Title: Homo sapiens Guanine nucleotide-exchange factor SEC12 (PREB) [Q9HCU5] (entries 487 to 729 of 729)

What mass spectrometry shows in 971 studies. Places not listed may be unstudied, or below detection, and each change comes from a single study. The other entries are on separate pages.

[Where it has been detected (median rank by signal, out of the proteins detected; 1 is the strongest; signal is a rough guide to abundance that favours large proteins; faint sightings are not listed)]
- OCI-AML3 cells  no. 2600 of 4300 (3 studies, 2300 to 2700)
- epidermal keratinocytes  no. 2300 of 3400 (2 studies, 1900 to 2600)
- brain microvascular endothelial cells  no. 2800 of 5100 (4 studies, 2100 to 3400)
- embryonic stem cells  no. 3500 of 8100 (4 studies, 3200 to 4200)
- myoblasts (Homo sapiens with Zika virus)  no. 2300 of 3300 (1 study)
- EA.hy926 cells  no. 3500 of 7900 (2 studies, 2600 to 4400)
- kidney cortex  no. 2700 of 4600 (2 studies, 2100 to 3300)
- skull  no. 2800 of 5100 (1 study)
- CD34+ hematopoietic stem/progenitor cells  no. 3300 of 7000 (1 study)
- patient-derived glioblastoma cells  no. 2500 of 4100 (1 study)
- N/TERT keratinocytes  no. 2700 of 4700 (1 study)
- OECM-1 cells  no. 3200 of 6700 (1 study)
- heart left ventricle  no. 2900 of 5500 (3 studies, 1500 to 3000)
- urothelial tumor cells  no. 2400 of 3700 (1 study)
- cancer cell lines  no. 3300 of 6900 (2 studies, 2800 to 3900)
- high-grade glioma  no. 2700 of 4600 (1 study)
- oral squamous cell carcinoma  no. 2700 of 4600 (1 study)
- OKF6/TERT1 cells  no. 2600 of 4100 (1 study)
- left ventricle  no. 3000 of 5600 (4 studies, 2500 to 4200)
- HCC1937 cells  no. 2600 of 4100 (1 study)
- HPNE cells  no. 2800 of 4900 (1 study)
- breast  no. 3300 of 6600 (2 studies, 2500 to 4100)
- aortic endothelial cells  no. 3100 of 6100 (2 studies, 2400 to 3900)
- premotor cortex  no. 2400 of 3700 (1 study)
- hippocampus  no. 2800 of 4800 (3 studies, 1000 to 2900)
- Caco-2 cells (Homo sapiens with Severe acute respiratory syndrome coronavirus 2)  no. 2900 of 5100 (4 studies, 2500 to 3400)
- NALM-6 cells  no. 3600 of 8100 (1 study)
- lung endothelial cells  no. 3700 of 8500 (1 study)
- NT2-D1 cells  no. 2800 of 4800 (1 study)
- coronary artery smooth muscle cells  no. 2400 of 3400 (1 study)
- HPAC cells  no. 3200 of 6100 (1 study)
- SK-MEL-239 cells  no. 2800 of 4700 (1 study)
- CD34+ bone marrow cells  no. 2600 of 4100 (1 study)
- NIH:OVCAR-3 cells  no. 2900 of 4900 (1 study)
- LM3 cells  no. 3000 of 5300 (1 study)
- brain  no. 2900 of 5100 (3 studies, 2800 to 3000)
- cardiac endothelial cells  no. 3800 of 8400 (1 study)
- HCT-15 cells  no. 3200 of 5900 (2 studies, 2900 to 3400)
- kidney tubulointerstitium  no. 3400 of 6800 (1 study)
- HaCaT cells  no. 3800 of 8400 (3 studies, 3200 to 4000)
- kidney endothelial cells  no. 3800 of 8500 (1 study)
- giant cell tumor of bone cells  no. 3500 of 7000 (1 study)
- 143B cells  no. 2800 of 4500 (1 study)
- pancreatic stellate cells  no. 2700 of 4200 (1 study)
- stem cell-derived islets  no. 2900 of 4700 (1 study)
- GSC456 glioblastoma stem cells  no. 3500 of 7000 (1 study)
- myocardium  no. 3300 of 6000 (1 study)
- entorhinal cortex  no. 2900 of 4800 (1 study)
- CHME3 cells  no. 2600 of 3800 (1 study)
- umbilical vein endothelial cells  no. 3200 of 5900 (3 studies, 1800 to 3300)
- A549 cells (Homo sapiens with Severe acute respiratory syndrome coronavirus 2)  no. 2800 of 4500 (3 studies, 2000 to 3100)
- SUM159PT cells  no. 3200 of 5600 (4 studies, 2800 to 4500)
- DAOY cells  no. 3300 of 5900 (2 studies, 3100 to 3400)
- MCF10A cells  no. 3600 of 7200 (5 studies, 1400 to 4300)
- brain endothelial cells  no. 3900 of 8500 (1 study)
- tumor pericytes  no. 3200 of 5600 (1 study)
- diffuse intrinsic pontine glioma cells  no. 2700 of 3800 (1 study)
- nasal epithelium ALI culture (Homo sapiens with Severe acute respiratory syndrome coronavirus 2)  no. 2800 of 4300 (1 study)
- mesangial cells  no. 3600 of 6800 (1 study)
- pluripotent stem cells  no. 3300 of 5600 (1 study)
- nasal epithelium ALI culture  no. 2900 of 4300 (1 study)
- HUVEC-CS cells  no. 3400 of 5900 (1 study)
- UT-7 cells  no. 3400 of 5900 (1 study)
- BT40 cells  no. 3000 of 4600 (1 study)
- BT-549 cells  no. 3800 of 7200 (2 studies, 3600 to 4000)
- vertebra  no. 3400 of 5700 (1 study)
- iPSC-derived astrocytes (Homo sapiens with JC polyomavirus)  no. 3900 of 7600 (1 study)
- iPSC-derived cardiomyocyte differentiation culture  no. 3000 of 4400 (1 study)
- iPSC-derived midbrain progenitor cells  no. 3700 of 6700 (1 study)
- aortic smooth muscle cells  no. 3300 of 5300 (1 study)
- RCC4 cells  no. 3700 of 6300 (1 study)
- LS174T cells  no. 3600 of 6000 (1 study)
- cervical squamous cell carcinoma cells  no. 3700 of 6300 (1 study)
- iPSC-derived retinal pigment epithelium  no. 4100 of 7600 (1 study)
- A375R cells  no. 3600 of 5600 (1 study)
- Burkitt lymphoma tumor  no. 3400 of 4900 (1 study)
- SCaBER cells  no. 3500 of 5400 (1 study)
- HUVEC  no. 3900 of 6500 (5 studies, 2600 to 4300)
- Ewing sarcoma cells  no. 4200 of 7300 (1 study)
- head and neck squamous cell carcinoma tumor  no. 4700 of 9200 (1 study)
- LM2 cells  no. 4200 of 7400 (1 study)
- MDA-MB-231-LM2 cells  no. 3700 of 5600 (1 study)
- retinal pigment epithelium  no. 4200 of 7100 (1 study)
- HFFF2 cells  no. 4100 of 6700 (1 study)
- HFFF-TERT fibroblasts  no. 4200 of 6900 (2 studies, 3400 to 4900)
- HFFF-TERT fibroblasts (Homo sapiens with Vaccinia virus)  no. 4200 of 6900 (2 studies, 3500 to 4900)
- IMR-90 cells  no. 4400 of 7500 (1 study)
- OCI-Ly1 cells  no. 4500 of 7900 (1 study)
- white matter  no. 4200 of 6900 (1 study)
- MelJuSo cells  no. 4200 of 6700 (1 study)
- SEM cells  no. 4700 of 8100 (1 study)
- HaCaT cells (Homo sapiens with Human alphaherpesvirus 1)  no. 4000 of 5800 (1 study)
- foreskin fibroblasts  no. 4600 of 7200 (1 study)
- Flp-In 293 cells  no. 4800 of 7700 (1 study)
- embryoid bodies  no. 4700 of 7200 (1 study)
- lymphoma cell lines  no. 5500 of 9100 (1 study)
- fibroblasts (Homo sapiens with Murine respirovirus)  no. 5000 of 7300 (1 study)
- KCNR cells  no. 5700 of 8700 (1 study)
- iPSC-derived dopaminergic neurons  no. 5800 of 8800 (1 study)
- MAST109 cells  no. 5900 of 8700 (1 study)

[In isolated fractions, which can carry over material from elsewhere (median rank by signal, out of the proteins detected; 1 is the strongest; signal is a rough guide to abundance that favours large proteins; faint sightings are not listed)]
- lung adenocarcinoma cell lines, membranes  no. 130 of 2200 (1 study)
- K562 cells, mitochondria  no. 340 of 3100 (1 study)
- NGP cells, plasma membrane  no. 480 of 5500 (1 study)
- Kelly cells, plasma membrane  no. 440 of 3400 (1 study)
- P493-6 cells, membranes  no. 390 of 2700 (1 study)
- AMO-1 cells, cell surface  no. 480 of 3400 (1 study)
- IMR-5 cells, plasma membrane  no. 550 of 4500 (1 study)
- A549 cells, early endosomes (Homo sapiens with Influenza A virus)  no. 730 of 7400 (1 study)
- retinal pigment epithelium, mitochondria-enriched fraction  no. 550 of 4100 (1 study)
- NB-EBC1 cells, plasma membrane  no. 680 of 5000 (1 study)
- HEK293T cells, REEP5-positive ER membrane vesicles  no. 590 of 3700 (1 study)
- metastatic melanoma tissue, extracellular vesicles  no. 760 of 6000 (1 study)
- SK-N-BE(2)-C cells, plasma membrane  no. 700 of 4900 (1 study)
- HEK293T cells, SEC61b-positive ER membrane vesicles  no. 430 of 1700 (1 study)
- adipocytes, mitochondria  no. 490 of 2000 (1 study)
- HEK293 cells, mitochondria  no. 820 of 5200 (4 studies, 270 to 1000)
- neuroblastoma xenograft, plasma membrane  no. 760 of 4300 (1 study)
- glioblastoma cells, mitochondria-associated membranes  no. 1000 of 7500 (1 study)
- SK-BR-3 cells, membranes  no. 590 of 2500 (1 study)
- NBL-S cells, plasma membrane  no. 830 of 4800 (1 study)
- rhabdomyosarcoma cells, membranes  no. 840 of 4500 (1 study)
- hippocampus, lysis buffer extract  no. 870 of 4300 (1 study)
- U2OS cells, mitochondria  no. 610 of 2100 (1 study)
- HEK293T cells, mitochondria  no. 740 of 2900 (1 study)
- HEK293 cells, exported nanoparticle-condensate complexes  no. 700 of 2500 (1 study)
- SK-N-AS cells, plasma membrane  no. 930 of 4400 (1 study)
- SHEP21N cells, membranes  no. 810 of 3200 (1 study)
- PNT2 cells, membranes  no. 800 of 3000 (1 study)
- NLF cells, plasma membrane  no. 1000 of 4300 (1 study)
- A549 cells, late endosomes (Homo sapiens with Influenza A virus)  no. 1300 of 7200 (1 study)
- HCT116 cells, nucleus  no. 1100 of 4700 (1 study)
- K562 cells, lysosomal insoluble fraction  no. 970 of 3600 (1 study)
- SH-SY5Y cells, plasma membrane  no. 1100 of 4600 (1 study)
- liver, microsomes  no. 1100 of 3800 (1 study)
- K562 cells, lysosomes  no. 1100 of 3700 (1 study)
- engineered vascular tissue, soluble extract  no. 1900 of 8100 (1 study)
- cerebral cortex, microvessels  no. 1700 of 6100 (1 study)
- foreskin fibroblasts, cytoplasm  no. 1700 of 5900 (1 study)
- engineered vascular tissue, ECM-enriched extract (guanidine)  no. 2200 of 7800 (1 study)

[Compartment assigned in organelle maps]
- endoplasmic reticulum  Flp-In 293 cells, MRC-5 cells, fibroblasts, U2OS cells, liver, HEK293 cells, SGBS adipocytes, THP-1 cells, iNeurons, CFBE41o- cells, A549 cells

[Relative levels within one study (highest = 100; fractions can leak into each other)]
- HCC1569 cells 100, SK-BR-3 cells 77, HCC70 cells 67, MCF7 cells 65, down to HCC1187 cells 50
- HCC1419 cells 100, MDA-MB-157 cells 62, MCF7 cells 62, BT-20 cells 59, down to CAL-51 cells 41
- hepatocytes 100, hepatic stellate cells 48, Kupffer cells 43, liver sinusoidal endothelial cells 12
- induced pluripotent stem cells 100, HT-29 cells 72, RKO cells 51
- MV4-11 cells 100, HL-60 cells 83, MOLM-13 cells 67, OCI-AML2 cells 63, down to UT-7 cells 18
- TT cells 100, COR-L24 cells 85, SU.86.86 cells 77, KYSE-270 cells 39
- NUGC cells 100, MKN cells 47
- fractions of trophectoderm stem cells: nanovesicles 100, whole 22
- PLC/PRF/5 cells 100, HepG2 cells 89, SNU-182 cells 63, HuH-1 cells 56, down to PH5CH hepatocytes 21
- MCF7 cells 100, NCI-H2030 cells 92, K562 cells 85, Jurkat cells 81, down to SK-MEL-147 cells 44
- AsPC-1 cells 100, PANC-1 cells 59, SW1990 cells 54, HPAC cells 37, down to Panc 10.05 cells 26
- PLC/PRF/5 cells 100, HepG2 cells 89, SNU-182 cells 63, HuH-1 cells 57, down to PH5CH cells 21
- astrocytes 100, GIN28 cells 79, GIN8 cells 62, GIN31 cells 48
- CaOV3 cells 100, OVSAHO cells 88, A2780 cells 59, IGROV1 cells 57, down to NIH:OVCAR-3 cells 32
- fractions of HEK293T cells: REEP5-positive ER membrane vesicles 100, microsomes 19, whole 11
- fractions of HEK293T cells: SEC61b-positive ER membrane vesicles 100, microsomes 20, whole 9
- fractions of MDA-MB-231 cells: blebbisomes 100, motile vesicles 92, large extracellular vesicles 76, small extracellular vesicles 9

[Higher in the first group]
- human 1BR3-hTERT immortalized fibroblasts; 6 Gy irradiation (48 h) vs untreated, in PBRM1 knockout cells: 1.3-fold (n=2)
- human A673 Ewing sarcoma cells; 3D culture vs 2D adherent culture, control shGFP cells: 1.3-fold (n=3)
- human ASC/TERT1 adipose-derived mesenchymal stem cells carrying an empty vector; osteogenic induction for 14 days vs growth medium (day 0), mock control cells: 3.1-fold (n=3)
- 10-week cortical organoids differentiated from human induced pluripotent stem cells vs human induced pluripotent stem cells (UCLiOO017-A-1 line); cortical organoids (BrainPhys medium) vs undifferentiated iPSCs: 1.6-fold (n=3)
- cultured human cells (FamC set); Torin plus ATR inhibitor vs Torin alone: 1.3-fold (n=4)
- adipocytes differentiated in culture from stromal vascular fraction cells of human subcutaneous adipose tissue; rosiglitazone vs solvent control: 2-fold (n=7)
- human HCC827 lung adenocarcinoma cells; gefitinib-resistant HCC827/GR vs parental HCC827: 2.1-fold (n=3)
- human HEK293 cells; MRPS31 knockout vs wild type: 1.8-fold (n=4)
- human HEK293T cells; MG132 vs DMSO in cysteine-free medium: 2.3-fold (n=4)
- human HEK293T cells; MLN4924 vs DMSO in cysteine-free medium: 2.1-fold (n=4)
- human HFF-1 foreskin fibroblasts; HCMV infection (72 h) vs mock, in ZAP knockout cells: 1.6-fold (n=4)
- human HT-29 colorectal adenocarcinoma cells; 50 µM mitragynine (24 h) vs DMSO vehicle: 1.6-fold (n=5)
- proliferative early-passage human IMR90 lung fibroblasts; Inflachromene (5 days) vs untreated: 1.6-fold (n=3)
- induced hepatocytes differentiated from human iPSCs in culture vs human induced pluripotent stem cells; induced hepatocytes vs iPSCs, both control: 1.7-fold (n=5)
- H9 human embryonic stem cells differentiating into induced neurons by NGN2 induction; day 10 vs day 0 of neuronal differentiation: 1.3-fold (n=2)
- H9 human embryonic stem cells differentiating into induced neurons by NGN2 induction; day 12 vs day 0 of neuronal differentiation: 1.4-fold (n=2)
- human iPSC-derived NGN2-induced glial-free excitatory neurons (igNeurons) differentiated from iPSCs; day 40 neurons vs undifferentiated iPSCs: 1.7-fold (n=3)
- human iPSC-derived cells carrying doxycycline-inducible NGN2, cultured feeder-free; day 7 of neuronal induction vs undifferentiated iPSCs: 1.7-fold (n=3)
- human iPSC-derived cells carrying doxycycline-inducible NGN2, cultured feeder-free; day 14 of neuronal induction vs undifferentiated iPSCs: 1.9-fold (n=3)
- human iPSC-derived cardiomyocytes; day 60 vs day 5 of maturation, cTnC D65A mutant: 1.9-fold (n=3)
- human induced pluripotent stem cells differentiated into keratinocytes in culture; day 17 of differentiation vs day 0: 2-fold (n=5)
- human KOLF2.1J iPSCs differentiated into neurons in culture; day 7 of neuronal differentiation vs undifferentiated iPSCs: 2.4-fold (n=5)
- human KOLF2.1J iPSCs differentiated into neurons in culture; day 10 of neuronal differentiation vs undifferentiated iPSCs: 2.1-fold (n=5)
- human KOLF2.1J iPSCs differentiated into neurons in culture; day 14 of neuronal differentiation vs undifferentiated iPSCs: 2.3-fold (n=5)
- human KOLF2.1J iPSCs differentiated into neurons in culture; day 21 of neuronal differentiation vs undifferentiated iPSCs: 2.3-fold (n=5)
- human KOLF2.1J iPSCs differentiated into neurons in culture; day 28 of neuronal differentiation vs undifferentiated iPSCs: 2.4-fold (n=5)
- human NGN3-inducible iPSC-derived neurons (NGN3m line) differentiated in culture; day 1 vs day 0 of doxycycline-induced NGN3 differentiation: 1.6-fold (n=3)
- human NGN3-inducible iPSC-derived neurons (NGN3m line) differentiated in culture; day 5 vs day 0 of doxycycline-induced NGN3 differentiation: 2.9-fold (n=3)
- human NGN3-inducible iPSC-derived neurons (NGN3m line) differentiated in culture; day 5 vs day 3 of doxycycline-induced NGN3 differentiation: 1.9-fold (n=3)
- human Ff-I01 iPSCs differentiated into hepatocyte-like cells in 2D culture; day 4 of differentiation vs day 0 iPSCs: 2.8-fold (n=2)
- human Ff-I01 iPSCs differentiated into hepatocyte-like cells in 2D culture; day 7 of differentiation vs day 0 iPSCs: 3.8-fold (n=3)
- human Ff-I01 iPSCs differentiated into hepatocyte-like cells in 2D culture; day 9 of differentiation vs day 0 iPSCs: 3-fold (n=3)
- human Ff-I01 iPSCs differentiated into hepatocyte-like cells in 2D culture; day 11 of differentiation vs day 0 iPSCs: 3.7-fold (n=3); this study has 3 more such comparisons
- immortalized human KM155C25 skeletal muscle satellite cells; differentiation day 4 (96 h) vs proliferating myoblasts (day -1): 1.3-fold (n=3)
- human LNCaP cells; compound T (48 h) vs DMSO: 1.6-fold (n=3)
- human LUHMES cells differentiated towards neurons in culture; day 15 of differentiation vs day 0, wild type: 1.9-fold (n=3)
- human MCF10A cells; TGF-β1 (10 days) vs untreated: 1.3-fold (n=2)
- primary human myotubes differentiated in culture from skeletal muscle myoblasts in serum-free medium; day 10 vs day 1 of differentiation, without IGF1: 1.6-fold (n=4)
- primary human myotubes differentiated in culture from skeletal muscle myoblasts in serum-free medium; day 10 vs day 1 of differentiation, with IGF1: 1.6-fold (n=4)
- pancreatic cells differentiated in vitro from human embryonic stem cell line HUES8; day 59 duct-like organoids vs day 13 pancreatic progenitors: 1.4-fold (n=3)
- human PaTu-8902 pancreatic cancer cells; 500 nM brequinar (7 days) vs DMSO: 1.4-fold (n=3)
- human PaTu-8902 pancreatic cancer cells; 5 uM brequinar (7 days) vs DMSO: 1.5-fold (n=3)
- human PaTu-8988T pancreatic cancer cells; 5 uM brequinar (24 h) vs DMSO: 1.4-fold (n=3)
- human ReNcell neural stem cells differentiated into neurons; day 8 vs day 0 of neuronal induction, 2D culture: 1.5-fold (n=2)
- human ReNcell neural stem cells differentiated into neurons; day 18 vs day 0 of neuronal induction, 2D culture: 1.5-fold (n=2)
- human ReNcell neural stem cells differentiated into neurons; day 8 vs day 0 of neuronal induction, 3D culture: 1.4-fold (n=2)
- human ReNcell neural stem cells differentiated into neurons; day 18 vs day 0 of neuronal induction, 3D culture: 1.5-fold (n=2)
- human SH-SY5Y neuroblastoma cells; retinoic acid in 10% FBS for 6 days vs undifferentiated: 3.3-fold (n=3)
- human SH-SY5Y neuroblastoma cells; retinoic acid then retinoic acid plus TPA in 10% FBS for 6 days vs undifferentiated: 2.7-fold (n=3)
- human SH-SY5Y neuroblastoma cells; retinoic acid in 3% FBS for 6 days vs undifferentiated: 2.5-fold (n=3)
- patient-derived SU-DIPGXIII diffuse midline glioma cells; FB23-2 (8 µM, 24 h) vs DMSO: 2-fold (n=3)
- PMA-differentiated human THP-1 macrophages stimulated with LPS and IFNγ for 3 h; 2-bromopalmitate vs DMSO vehicle: 1.7-fold (n=3)

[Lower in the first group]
- primary B cells isolated from human peripheral blood and cultured; EBV infection (2 days) vs uninfected: 1.3-fold (n=3)
- cultured human cells (FamC set); Torin vs DMSO: 1.3-fold (n=4)
- human HT-1080 fibrosarcoma cells; miR-940 overexpression vs control pre-miR transfection: 2.5-fold (n=4)
- proliferative early-passage human IMR90 lung fibroblasts; DMAG-17 (3 days) vs untreated: 1.6-fold (n=3)
- human induced pluripotent stem cells 201B7 vs human dermal fibroblasts HDF1388 in culture; iPSC 201B7 vs parental dermal fibroblasts: 2.3-fold (n=3)
- human JeKo-1 mantle cell lymphoma cells with CRISPR activation; RNF19B activation vs non-targeting control, both after CTL019 CAR-T cells: 1.7-fold (n=3)
- human K029A melanoma cells; chronic BRAF-inhibitor resistant vs parental, both DMSO-treated: 1.4-fold (n=3)
- human K562 cells; HSP90beta knockout vs empty vector: 2.2-fold (n=5)
- membrane proteins from human lung adenocarcinoma cell lines; CL1-5 cell line vs CL1-0 cell line: 1.7-fold (n=3)
- formalin-fixed paraffin-embedded pancreas tissue from people; acinar cell carcinoma vs normal: 2.2-fold (n=9)
- formalin-fixed paraffin-embedded pancreas tissue from people; pancreatoblastoma vs normal: 3.4-fold (n=9)
- formalin-fixed paraffin-embedded pancreas tissue from people; pancreatic ductal adenocarcinoma vs normal: 3.4-fold (n=9)
- human SH-SY5Y neuroblastoma cells; retinoic acid (7 days) vs vehicle: 7.7-fold (n=3)
- chromatin fraction of human U2OS cells; H2O2 (60 min) vs untreated: 1.5-fold (n=4)

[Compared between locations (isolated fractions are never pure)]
- Homo sapiens A549 cells; late vs early endosomes, infected without amphotericin B: 1.9-fold lower (n=3)
- Homo sapiens; primary adipocytes vs stromal vascular fraction: 1.9-fold higher (n=7)
- Homo sapiens CD4+ T cells; membrane/organelle fraction vs cytosol, resting cells: 3.6-fold higher (n=3)
- cortical brain tissue of healthy adult humans; isolated cerebral vessels vs bulk cortical tissue: 2.7-fold higher (n=4)
- laser-microdissected epithelial cells from human fallopian tube lesions and high-grade serous carcinoma; FOXJ1-positive vs FOXJ1-negative epithelium: 1.5-fold lower (n=25)
- Homo sapiens HEK293F cells; nuclear fraction vs cytoplasmic fraction: 2-fold higher (n=4)
- human HEK293T cells expressing cleavable epitope-tagged REEP5; microsomes vs cell lysate: 1.7-fold higher (n=3)
- human HEK293T cells expressing cleavable epitope-tagged SEC61b; microsomes vs cell lysate: 1.8-fold higher (n=3)
- Homo sapiens; hepatic stellate cells vs hepatocytes: 2-fold lower (n=3)
- Homo sapiens; HepG2 cells vs PH5CH hepatocytes: 4.3-fold higher (n=3)
- Homo sapiens; HLE cells vs PH5CH hepatocytes: 2.3-fold higher (n=3)
- Homo sapiens; HT-29 cells vs iPSCs: 1.3-fold lower (n=3)
- Homo sapiens; KURAMOCHI vs OVSAHO cells: 1.5-fold lower (n=6)
- Homo sapiens; KURAMOCHI vs NIHOVCAR3 cells: 1.8-fold higher (n=6)
- Homo sapiens; KURAMOCHI vs CAOV3 cells: 1.8-fold lower (n=6)
- Homo sapiens; liver sinusoidal endothelial cells vs hepatocytes: 8.8-fold lower (n=3)
- extracellular vesicles from human MDA-MB-231 breast cancer cells; MoVes vs small EVs: 10-fold higher (n=3)
- Homo sapiens; PC3 vs 22RV1 cells, both vehicle controls in full medium: 3.6-fold higher (n=2)
- Homo sapiens; RKO cells vs iPSCs: 2-fold lower (n=3)

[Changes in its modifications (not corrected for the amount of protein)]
- K126 acetylation (Q9HCU5): human JJN3 multiple myeloma cells; KANSL2 knockout vs wild type: 1.4-fold lower (n=4)